Homo sapiens SLC25A52 Mitochondrial nicotinamide adenine dinucleotide transporter SLC25A52

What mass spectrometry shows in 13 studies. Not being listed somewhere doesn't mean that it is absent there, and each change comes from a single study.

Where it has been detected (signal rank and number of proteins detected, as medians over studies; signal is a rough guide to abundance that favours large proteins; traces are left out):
* substantia nigra	rank 3600 of 5200 (1 study)
* U2OS cells	rank 4700 of 8700 (1 study)
* THP-1 macrophages (Homo sapiens with Vaccinia virus)	rank 4500 of 7200 (1 study)
* THP-1 macrophages	rank 4500 of 7100 (1 study)
* renal proximal tubular epithelial cells (Homo sapiens with BK polyomavirus)	rank 4400 of 6400 (1 study)
* renal proximal tubular epithelial cells	rank 4400 of 6400 (1 study)
* HT-1080 cells	rank 6200 of 8900 (1 study)

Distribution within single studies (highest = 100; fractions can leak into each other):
* pleura cancer cell lines 100, thyroid cancer cells 66, central nervous system cancer cell lines 57, biliary tract cancer cell lines 56, down to esophagus cancer cell lines 31

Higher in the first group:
* 10-week cortical organoids differentiated from human induced pluripotent stem cells vs human induced pluripotent stem cells (UCLiOO017-A-1 line); cortical organoids (IDMA medium) vs undifferentiated iPSCs: quantified only in IDMA organoid (n=3)
* 10-week cortical organoids differentiated from human induced pluripotent stem cells vs human induced pluripotent stem cells (UCLiOO017-A-1 line); cortical organoids (BrainPhys medium) vs undifferentiated iPSCs: quantified only in BrainPhys organoid (n=3)
* adipocytes differentiated in culture from stromal vascular fraction cells of human subcutaneous adipose tissue; rosiglitazone vs solvent control: 4.1× (n=7)
* human HT-1080 fibrosarcoma cells; RSL3 vs vehicle (DMSO): 1.7× (n=3)
* H9 human embryonic stem cells differentiating into induced neurons by NGN2 induction; day 1 vs day 0 of neuronal differentiation: 1.5× (n=2)
* H9 human embryonic stem cells differentiating into induced neurons by NGN2 induction; day 2 vs day 0 of neuronal differentiation: 2.3× (n=2)
* H9 human embryonic stem cells differentiating into induced neurons by NGN2 induction; day 4 vs day 0 of neuronal differentiation: 3.3× (n=2)
* H9 human embryonic stem cells differentiating into induced neurons by NGN2 induction; day 6 vs day 0 of neuronal differentiation: 4.3× (n=2); this study has 3 more such comparisons
* human LNCaP prostate cancer cells vs human RWPE-1 benign prostate epithelial cells; LNCaP prostate cancer cells vs benign RWPE-1 cells, both in MEM: 2.5× (n=3)
* human PaTu-8902 pancreatic cancer cells; 500 nM brequinar (7 days) vs DMSO: 1.6× (n=3)
* human PaTu-8902 pancreatic cancer cells; 5 uM brequinar (7 days) vs DMSO: 1.5× (n=3)

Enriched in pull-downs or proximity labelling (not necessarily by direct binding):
* anti-FLAG pull-downs from human HEK Flp-In T-REx 293 cells; N-terminally FLAG-HA-tagged FAM98B pull-down vs parental cells without construct: 2.2× (n=3)

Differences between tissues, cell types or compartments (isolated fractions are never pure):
* Homo sapiens CD4+ T cells; membrane/organelle fraction vs cytosol, resting cells: 7.9× higher (n=3)